Title: Akkermansia muciniphila Amuc_0898, DNA topoisomerase [B2UQJ6]

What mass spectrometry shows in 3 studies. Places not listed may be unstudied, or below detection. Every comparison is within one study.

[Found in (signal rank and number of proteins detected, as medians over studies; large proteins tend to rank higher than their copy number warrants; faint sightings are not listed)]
• cultured cells; no. 290 of 1100 (2 studies, 95 to 480)

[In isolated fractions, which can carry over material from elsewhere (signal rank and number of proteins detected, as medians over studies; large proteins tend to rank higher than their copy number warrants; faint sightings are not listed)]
• cultured cells, EV-free supernatant; no. 160 of 1000 (1 study)
• cultured cells, extracellular vesicles; no. 300 of 1200 (1 study)

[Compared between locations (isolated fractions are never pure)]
• extracellular vesicles vs EV-free supernatant [secreted fractions of Akkermansia muciniphila culture medium]: 3.6x lower (n=3)